## Bos taurus RACGAP1 – Rac GTPase activating protein 1

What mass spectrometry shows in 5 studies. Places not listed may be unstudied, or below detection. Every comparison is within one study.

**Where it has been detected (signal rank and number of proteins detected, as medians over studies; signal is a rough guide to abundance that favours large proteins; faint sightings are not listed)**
* 8-12 cell embryo  rank 290 of 1600 (1 study)
* 4-6 cell embryo  rank 450 of 1600 (1 study)
* embryo  rank 560 of 1700 (1 study)
* blastocyst  rank 920 of 2200 (2 studies, 350 to 1500)
* MDBK cells  rank 1700 of 3100 (1 study)
* MDBK cells (Bos taurus with Caprine alphaherpesvirus 1)  rank 1700 of 3100 (1 study)

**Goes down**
* conventional differentiation medium vs undifferentiated myoblasts in myoblast medium, in primary bovine myoblast lines derived from skeletal muscle and expanded in culture: 2.4× (n=2)